# Xenopus laevis med24 (Mediator of RNA polymerase II transcription subunit 24)

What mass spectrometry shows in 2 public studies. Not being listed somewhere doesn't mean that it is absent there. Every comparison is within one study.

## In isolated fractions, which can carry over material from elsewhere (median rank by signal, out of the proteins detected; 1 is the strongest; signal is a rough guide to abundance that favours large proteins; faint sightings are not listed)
- egg extract, chromatin; no. 360 of 1200 (1 study)

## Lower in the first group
- Polk depletion vs mock depletion, on UV-C treated sperm chromatin, in chromatin-bound proteins from sperm chromatin incubated in Xenopus laevis egg extract: 3.6-fold (n=4)

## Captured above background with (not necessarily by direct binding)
- SCAI-N antibody pull-down vs control IgG, in antibody pull-downs from Xenopus laevis egg extract: 18-fold (n=4)
- SCAI-C antibody pull-down vs control IgG, in antibody pull-downs from Xenopus laevis egg extract: 110-fold (n=4)